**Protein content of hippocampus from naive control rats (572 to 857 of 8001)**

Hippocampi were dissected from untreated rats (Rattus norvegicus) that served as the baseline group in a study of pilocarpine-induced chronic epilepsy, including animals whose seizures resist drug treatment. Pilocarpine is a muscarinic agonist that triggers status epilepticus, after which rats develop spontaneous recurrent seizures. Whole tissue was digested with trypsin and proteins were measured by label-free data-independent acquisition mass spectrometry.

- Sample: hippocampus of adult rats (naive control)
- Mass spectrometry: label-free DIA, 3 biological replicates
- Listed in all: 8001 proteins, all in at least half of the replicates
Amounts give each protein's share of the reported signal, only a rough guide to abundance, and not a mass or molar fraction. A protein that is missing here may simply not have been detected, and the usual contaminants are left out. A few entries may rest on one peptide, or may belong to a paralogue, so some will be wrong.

| gene name | description | abundance (ppm) |
| --- | --- | --- |
| Rpl17 | Large ribosomal subunit protein uL22 | 330 |
| Rab5c |  | 330 |
| Scn2b | Sodium channel regulatory subunit beta-2 | 330 |
| Cd59 | CD59 glycoprotein | 320 |
| Rps2 | Small ribosomal subunit protein uS5 | 320 |
| Myl6 | Myosin light polypeptide 6 | 320 |
| Cotl1 | Coactosin-like protein | 320 |
| Tbcb | Tubulin-folding cofactor B | 320 |
| Ap1b1 | AP-1 complex subunit beta-1 | 320 |
| Bsn | Protein bassoon | 320 |
| Tmprss13 |  | 320 |
| C1qbp | Complement component 1 Q subcomponent-binding protein, mitochondrial | 320 |
| Pc | Pyruvate carboxylase, mitochondrial | 320 |
| Tagln | Transgelin | 320 |
| Ddx5 | Probable ATP-dependent RNA helicase DDX5 | 320 |
| Canx | Calnexin | 320 |
| Rab10 | Ras-related protein Rab-10 | 320 |
| Cyrib | CYFIP related Rac1 interactor B | 320 |
| Gstp1 | Glutathione S-transferase P | 320 |
| Nckap1 | Nck-associated protein 1 | 320 |
| Naxe | NAD(P)H-hydrate epimerase | 320 |
| Pcsk1n | ProSAAS | 320 |
| Micos13 | MICOS complex subunit MIC13 | 320 |
| Ppp3cb | Serine/threonine-protein phosphatase 2B catalytic subunit beta isoform | 320 |
| Rack1 | Small ribosomal subunit protein RACK1 | 320 |
| Cspg5 | Chondroitin sulfate proteoglycan 5 | 320 |
| Cacna2d1 | Voltage-dependent calcium channel subunit alpha-2/delta-1 | 310 |
| Slc6a11 | Sodium- and chloride-dependent GABA transporter 3 | 310 |
| Aco1 | Cytoplasmic aconitate hydratase | 310 |
| Tomm20 | Mitochondrial import receptor subunit TOM20 homolog | 310 |
| Mtch2 | Mitochondrial carrier homolog 2 | 310 |
| Arpc5l | Actin-related protein 2/3 complex subunit 5-like protein | 310 |
| Ank2 |  | 310 |
| Rps25 | Small ribosomal subunit protein eS25 | 310 |
| Synpo | Synaptopodin | 310 |
| Mfn2 | Mitofusin-2 | 310 |
| Timm9 | Mitochondrial import inner membrane translocase subunit Tim9 | 310 |
| Rps3a | Small ribosomal subunit protein eS1 | 310 |
| Srsf2 | Serine/arginine-rich splicing factor 2 | 310 |
| Flna | Filamin, alpha (Predicted), isoform CRA_a | 310 |
| Gnb1 | Guanine nucleotide-binding protein G(I)/G(S)/G(T) subunit beta-1 | 300 |
| Vta1 | Vacuolar protein sorting-associated protein VTA1 homolog | 300 |
| Pdxk | Pyridoxal kinase | 300 |
| Hepacam | Hepatic and glial cell adhesion molecule | 300 |
| Gng7 | Guanine nucleotide-binding protein G(I)/G(S)/G(O) subunit gamma-7 | 300 |
| Prkcb | Protein kinase C beta type | 300 |
| Icam5 | Intercellular adhesion molecule 5 | 300 |
| Ppa1 | inorganic diphosphatase | 300 |
| Arl8b | ADP-ribosylation factor-like protein 8B | 300 |
| Nefh | Neurofilament heavy chain | 300 |
| Ppp1r2 | Protein phosphatase inhibitor 2 | 300 |
| Atp6v1d | V-type proton ATPase subunit D | 300 |
| Dync1li1 | Cytoplasmic dynein 1 light intermediate chain 1 | 300 |
| Pea15 | Astrocytic phosphoprotein PEA-15 | 300 |
| Fasn | Fatty acid synthase | 300 |
| Hnrnpu | Heterogeneous nuclear ribonucleoprotein U | 300 |
| Mapre2 | Microtubule-associated protein RP/EB family member 2 | 300 |
| Slc4a4 | Electrogenic sodium bicarbonate cotransporter 1 | 300 |
| Ptpa | Serine/threonine-protein phosphatase 2A activator | 300 |
| Tmem30a | Cell cycle control protein 50A | 300 |
| Rab6a | Ras-related protein Rab-6A | 300 |
| Ndufa9 | NADH dehydrogenase [ubiquinone] 1 alpha subcomplex subunit 9, mitochondrial | 290 |
| Aqp4 | Aquaporin-4 | 290 |
| Cox6a1 | Cytochrome c oxidase subunit 6A1, mitochondrial | 290 |
| Cdk18 | Cyclin-dependent kinase 18 | 290 |
| Hapln1 | Hyaluronan and proteoglycan link protein 1 | 290 |
| Eloc | Elongin-C | 290 |
| Syncrip | Heterogeneous nuclear ribonucleoprotein Q | 290 |
| Sgip1 | SH3-containing GRB2-like protein 3-interacting protein 1 | 290 |
| Cadm4 | Cell adhesion molecule 4 | 290 |
| Lin7c | Protein lin-7 homolog C | 290 |
| Rps13 | Small ribosomal subunit protein uS15 | 290 |
| Gng10 | Guanine nucleotide-binding protein subunit gamma | 290 |
| Rpsa | Small ribosomal subunit protein uS2 | 290 |
| Gria2 | Glutamate receptor 2 | 290 |
| Eif4a1 | RNA helicase | 290 |
| Pin1 | Peptidyl-prolyl cis-trans isomerase | 290 |
| Hnrnph2 | Heterogeneous nuclear ribonucleoprotein H2 | 290 |
| Lancl2 | LanC-like protein 2 | 290 |
| Epb41l1 | Band 4.1-like protein 1 | 290 |
| Cmpk2 | UMP-CMP kinase 2, mitochondrial | 290 |
| Ncs1 | Neuronal calcium sensor 1 | 290 |
| Plcb1 | 1-phosphatidylinositol 4,5-bisphosphate phosphodiesterase beta-1 | 290 |
| Mat2a | S-adenosylmethionine synthase isoform type-2 | 290 |
| Rab14 | Ras-related protein Rab-14 | 290 |
| Ahcy | Adenosylhomocysteinase | 290 |
| Plxnb1 | Plexin-B1 | 290 |
| Asl | Argininosuccinate lyase | 280 |
| Psd3 | Pleckstrin and Sec7 domain containing 3 | 280 |
| Rpl13 | Large ribosomal subunit protein eL13 | 280 |
| Msn | Moesin | 280 |
| Bltp3a | Bridge-like lipid transfer protein family member 3A | 280 |
| Cct7 | T-complex protein 1 subunit eta | 280 |
| Dmxl2 | Dmx-like 2 | 280 |
| Tmod2 | Tropomodulin-2 | 280 |
| Rufy3 | Protein RUFY3 | 280 |
| Fam162a | Protein FAM162A | 280 |
| Cand1 | Cullin-associated NEDD8-dissociated protein 1 | 280 |
| Ralb | Ras-related protein Ral-B | 280 |
| Wfs1 | Wolframin | 280 |
| Impa1 | Inositol monophosphatase 1 | 280 |
| Akr1e2 | 1,5-anhydro-D-fructose reductase | 280 |
| Mthfd1 | C-1-tetrahydrofolate synthase, cytoplasmic | 280 |
| Pcbp1 | Poly(rC) binding protein 1 | 280 |
| Tcp1 | T-complex protein 1 subunit alpha | 280 |
| Rps16 | Small ribosomal subunit protein uS9 | 280 |
| Gdi2 | Rab GDP dissociation inhibitor beta | 280 |
| Asrgl1 | Isoaspartyl peptidase/L-asparaginase | 280 |
| Taldo1 | Transaldolase | 280 |
| Ap3b2 | AP-3 complex subunit beta | 280 |
| Gad2 | Glutamate decarboxylase 2 | 280 |
| AABR07028748.1 | glyceraldehyde-3-phosphate dehydrogenase (phosphorylating) | 280 |
| Diras2 | DIRAS family GTPase 2 | 280 |
| Hibadh | 3-hydroxyisobutyrate dehydrogenase, mitochondrial | 280 |
| Pafah1b2 | Platelet-activating factor acetylhydrolase IB subunit alpha2 | 280 |
| Pabpc1 | Polyadenylate-binding protein 1 | 270 |
| Me2 | Malic enzyme | 270 |
| Pcbp2 | Pcbp2 protein | 270 |
| Grb2 | Growth factor receptor-bound protein 2 | 270 |
| Ppid | Peptidyl-prolyl cis-trans isomerase D | 270 |
| Pacs1 | Phosphofurin acidic cluster sorting protein 1 | 270 |
| Rnf14 | E3 ubiquitin-protein ligase RNF14 | 270 |
| Mobp | Myelin-associated oligodendrocyte basic protein | 270 |
| Ndufv2 | NADH dehydrogenase [ubiquinone] flavoprotein 2, mitochondrial | 270 |
| Camk2b | Calcium/calmodulin-dependent protein kinase type II subunit beta | 270 |
| Hint2 | Histidine triad nucleotide binding protein 2 (Predicted), isoform CRA_a | 270 |
| Csnk2b | Casein kinase II subunit beta | 270 |
| Tmem35a | Novel acetylcholine receptor chaperone | 270 |
| Hsd17b10 | 3-hydroxyacyl-CoA dehydrogenase type-2 | 270 |
| Nutf2 | Nuclear transport factor 2 | 270 |
| Scn2a | Sodium channel protein type 2 subunit alpha | 270 |
| Fat3 | Protocadherin Fat 3 | 270 |
| Cstb | Cystatin-B | 270 |
| Rpl7a | Large ribosomal subunit protein eL8 | 260 |
| Cpe | Carboxypeptidase E | 260 |
| Scp2 | Sterol carrier protein 2 | 260 |
| Prps1 | Ribose-phosphate pyrophosphokinase 1 | 260 |
| Oat | Ornithine aminotransferase, mitochondrial | 260 |
| Mag | Myelin-associated glycoprotein | 260 |
| Ddx6 | Probable ATP-dependent RNA helicase DDX6 | 260 |
| Abi1 | Abl interactor 1 | 260 |
| Ctsd | Cathepsin D | 260 |
| Psma7 | Proteasome subunit alpha type-7 | 260 |
| Afdn | Afadin | 260 |
| Gng13 | Guanine nucleotide-binding protein G(I)/G(S)/G(O) subunit gamma-13 | 260 |
| Nherf1 | Na(+)/H(+) exchange regulatory cofactor NHE-RF1 | 260 |
| Lrrc7 | Leucine-rich repeat-containing protein 7 | 260 |
| Rps18 | Small ribosomal subunit protein uS13 | 260 |
| Hdgfl3 | Hepatoma-derived growth factor-related protein 3 | 260 |
| Nedd8 | Ubiquitin-like protein NEDD8 | 260 |
| Homer1 | Homer protein homolog 1 | 260 |
| Ndufa10 | NADH dehydrogenase [ubiquinone] 1 alpha subcomplex subunit 10, mitochondrial | 260 |
| Cct6a | T-complex protein 1 subunit zeta | 260 |
| Vcan | Versican core protein | 260 |
| Calb1 | Calbindin | 250 |
| Atl1 | Atlastin-1 | 250 |
| Fahd2a | Oxaloacetate tautomerase Fahd2a, mitochondrial | 250 |
| Gstt2 | Glutathione S-transferase theta-2 | 250 |
| Dstn | Destrin | 250 |
| Ppp1r7 | Protein phosphatase 1 regulatory subunit 7 | 250 |
| Mtarc2 | Mitochondrial amidoxime reducing component 2 | 250 |
| Psmc4 | 26S proteasome regulatory subunit 6B | 250 |
| Atp6ap1 | V-type proton ATPase subunit S1 | 250 |
| Ube2z | Ubiquitin-conjugating enzyme E2 Z | 250 |
| Nsfl1c | NSFL1 cofactor p47 | 250 |
| Bag6 | Large proline-rich protein BAG6 | 250 |
| Alb | Albumin | 250 |
| Ppme1 | Protein phosphatase methylesterase 1 | 250 |
| Atp6v1g2 | V-type proton ATPase subunit G | 250 |
| Gatd3a | Glutamine amidotransferase class 1 domain containing 3A | 250 |
| Atp6v1g1 | V-type proton ATPase subunit G | 250 |
| Scrn1 | Secernin-1 | 250 |
| Cd9 | CD9 antigen | 250 |
| Sfpq | Splicing factor proline/glutamine rich (Polypyrimidine tract binding protein associated) | 250 |
| Aars1 | Alanine--tRNA ligase, cytoplasmic | 250 |
| Dmtn | Dematin | 250 |
| Cpne6 | Copine-6 | 250 |
| Atl3 | Atlastin-3 | 250 |
| Ndrg4 | Protein NDRG4 | 250 |
| Samm50 | Sorting and assembly machinery component 50 homolog | 250 |
| Ndufa8 | NADH dehydrogenase [ubiquinone] 1 alpha subcomplex subunit 8 | 250 |
| Rpl7 | Large ribosomal subunit protein uL30 | 250 |
| Pde2a | cGMP-dependent 3',5'-cyclic phosphodiesterase | 250 |
| Nars1 | Asparagine--tRNA ligase, cytoplasmic | 250 |
| Gpd1 | Glycerol-3-phosphate dehydrogenase [NAD(+)], cytoplasmic | 240 |
| Fxyd6 | FXYD domain-containing ion transport regulator 6 | 240 |
| Gpcpd1 | Glycerophosphocholine phosphodiesterase GPCPD1 | 240 |
| Rtn4 | Reticulon-4 | 240 |
| Dlg1 | Disks large homolog 1 | 240 |
| Gpd1l | Glycerol-3-phosphate dehydrogenase [NAD(+)] | 240 |
| Plaa | Phospholipase A-2-activating protein | 240 |
| Rlc-a | Myosin regulatory light chain RLC-A | 240 |
| Tom1l2 | Target of myb1 like 2 membrane trafficking protein | 240 |
| Cntnap1 | Contactin-associated protein 1 | 240 |
| Hebp1 | Heme-binding protein 1 | 240 |
| Wdr11 | WD repeat domain 11 | 240 |
| Pdk2 | [Pyruvate dehydrogenase (acetyl-transferring)] kinase isozyme 2, mitochondrial | 240 |
| Myl9 | Myosin regulatory light polypeptide 9 | 240 |
| Sfxn5 | Sideroflexin-5 | 240 |
| Anks1b | Ankyrin repeat and sterile alpha motif domain-containing protein 1B | 240 |
| Cyb5r3 | NADH-cytochrome b5 reductase 3 | 240 |
| Plec | Plectin | 240 |
| Epb41l2 | Erythrocyte membrane protein band 4.1-like 2 | 240 |
| Mpp2 | MAGUK p55 subfamily member 2 | 240 |
| H1-0 | Histone H1.0 | 240 |
| Mgst3 | Glutathione S-transferase 3, mitochondrial | 240 |
| Impact | Protein IMPACT | 240 |
| Pak1 | Serine/threonine-protein kinase PAK 1 | 240 |
| Aldh5a1 | Succinate-semialdehyde dehydrogenase, mitochondrial | 240 |
| Aak1 | AP2-associated protein kinase 1 | 240 |
| Snx3 | Sorting nexin-3 | 240 |
| Slc30a3 | Probable proton-coupled zinc antiporter SLC30A3 | 240 |
| Anxa5 | Annexin A5 | 240 |
| Nbea | Neurobeachin | 240 |
| Pip5k1c | Phosphatidylinositol 4-phosphate 5-kinase type-1 gamma | 240 |
| Rnpep | Aminopeptidase B | 240 |
| Slc6a17 | Sodium-dependent neutral amino acid transporter SLC6A17 | 230 |
| Rgs7 | Regulator of G-protein signaling 7 | 230 |
| Rph3a | Rabphilin-3A | 230 |
| Slc6a7 | Sodium-dependent proline transporter | 230 |
| Ncl | Nucleolin | 230 |
| Psma6 | Proteasome subunit alpha type-6 | 230 |
| Hnrnpdl | Heterogeneous nuclear ribonucleoprotein D-like | 230 |
| Akr1b1 | Aldo-keto reductase family 1 member B1 | 230 |
| Pitpnm2 | Phosphatidylinositol transfer protein, membrane-associated 2 | 230 |
| Rad23b | UV excision repair protein RAD23 homolog B | 230 |
| Sumf2 | Inactive C-alpha-formylglycine-generating enzyme 2 | 230 |
| Rpl4 | Large ribosomal subunit protein uL4 | 230 |
| Rpl13a | Large ribosomal subunit protein uL13 | 230 |
| Cdc42 | Cell division control protein 42 homolog | 230 |
| Fis1 | Mitochondrial fission 1 protein | 230 |
| Ctnnb1 | Catenin beta-1 | 230 |
| Ddx1 | ATP-dependent RNA helicase DDX1 | 230 |
| Mt-nd5 | NADH-ubiquinone oxidoreductase chain 5 | 230 |
| Srsf3 | Serine and arginine rich splicing factor 3 | 230 |
| Acot9 | Acyl-CoA thioesterase 9 | 220 |
| Alcam | CD166 antigen | 220 |
| Ppp1ca | Serine/threonine-protein phosphatase PP1-alpha catalytic subunit | 220 |
| Sorl1 | Sortilin-related receptor | 220 |
| Taf15 | TATA-box binding protein associated factor 15 | 220 |
| Rnase4 | V-ATPase 14 kDa subunit | 220 |
| Hsph1 | Heat shock protein 105 kDa | 220 |
| Dnajc6 | DnaJ heat shock protein family (Hsp40) member C6 | 220 |
| Dcx | Neuronal migration protein doublecortin | 220 |
| Ufc1 | Ubiquitin-fold modifier-conjugating enzyme 1 | 220 |
| Cdc37 | Hsp90 co-chaperone Cdc37 | 220 |
| Psip1 | PC4 and SFRS1-interacting protein | 220 |
| Cpne7 | Copine-7 | 220 |
| Gabarapl2 | Gamma-aminobutyric acid receptor-associated protein-like 2 | 220 |
| Plpp3 | Phospholipid phosphatase 3 | 220 |
| Ube2e2 | Ubiquitin-conjugating enzyme E2E 2 | 220 |
| Lgi1 | Leucine-rich glioma-inactivated protein 1 | 220 |
| Atic | Bifunctional purine biosynthesis protein ATIC | 220 |
| Tmem65 | Transmembrane protein 65 | 220 |
| Ube2d2 | Ubiquitin-conjugating enzyme E2 D2 | 220 |
| Hmgb1 | High mobility group protein B1 | 220 |
| Wdr7 | WD repeat-containing protein 7 | 220 |
| Matr3 | Matrin-3 | 220 |
| Mob4 | MOB-like protein phocein | 220 |
| Tmsb10 | Thymosin beta-10 | 220 |
| Ganab | Glucosidase II alpha subunit | 220 |
| Trim28 | Transcription intermediary factor 1-beta | 220 |
| Rpl19 | Large ribosomal subunit protein eL19 | 220 |
| Acad8 | Isobutyryl-CoA dehydrogenase, mitochondrial | 220 |
| Macf1 | Microtubule-actin cross-linking factor 1 | 220 |
| Rpl27a | Large ribosomal subunit protein uL15 | 220 |
| Mpc1 | Mitochondrial pyruvate carrier 1 | 220 |
| Gabrb2 | Gamma-aminobutyric acid receptor subunit beta-2 | 220 |
| Fkbp2 | peptidylprolyl isomerase | 220 |
| 6430548M08Rikl | SBF1/SBF2 domain-containing protein | 220 |
| Vps29 | Vacuolar protein sorting-associated protein 29 | 210 |
| Letm1 | Mitochondrial proton/calcium exchanger protein | 210 |
| Hspa4l | Heat shock 70 kDa protein 4L | 210 |
| Aldh2 | Aldehyde dehydrogenase, mitochondrial | 210 |
| Psma3 | Proteasome subunit alpha type-3 | 210 |
| Cmpk1 | UMP-CMP kinase | 210 |
| Mxra7 | Matrix remodeling associated 7 | 210 |
| Psmb1 | Proteasome subunit beta type-1 | 210 |
| Sec63 |  | 210 |
| Cct3 | T-complex protein 1 subunit gamma | 210 |
| Gnb5 | Guanine nucleotide-binding protein subunit beta-5 | 210 |
| Ube2l3 | E2 ubiquitin-conjugating enzyme | 210 |
| Atox1 | Copper transport protein ATOX1 | 210 |
| Cndp2 | Cytosolic non-specific dipeptidase | 210 |
| Sh3gl1 | Endophilin-A2 | 210 |
| Acsl6 | Long-chain-fatty-acid--CoA ligase 6 | 210 |